Serum amino acids and amines in obese rats after Roux-en-Y gastric bypass compared with non-operated obese rats

Male Wistar IGS rats made obese on a choice of standard chow and high-fat diet either underwent Roux-en-Y gastric bypass (RYGB) or were handled in the same way without surgery. The bypass reroutes food from a small gastric pouch directly into the jejunum, which causes lasting weight loss and remodels the gut and its microbiota. Serum was measured with a targeted kit for amino acids and biogenic amines.

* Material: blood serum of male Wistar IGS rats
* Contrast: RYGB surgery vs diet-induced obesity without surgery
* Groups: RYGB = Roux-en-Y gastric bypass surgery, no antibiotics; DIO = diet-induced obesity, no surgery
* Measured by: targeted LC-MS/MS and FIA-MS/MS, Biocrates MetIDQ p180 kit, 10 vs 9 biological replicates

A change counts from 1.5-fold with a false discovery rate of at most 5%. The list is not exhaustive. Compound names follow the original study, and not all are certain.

Of 39 compounds compared, 2 were higher and 1 lower in “RYGB” than in “DIO”.

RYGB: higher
Name,Factor,Replicates agreeing
Citrulline,1.9-fold,10/10
Alanine,1.6-fold,10/10

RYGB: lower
Name,Factor,Replicates agreeing
Threonine,2.3-fold,9/10

Citrulline, which is made mainly by small-intestinal enterocytes and is used as a marker of their mass, is higher after bypass. The same shifts also appear in bypass rats given antibiotics, which argues against a purely microbial origin.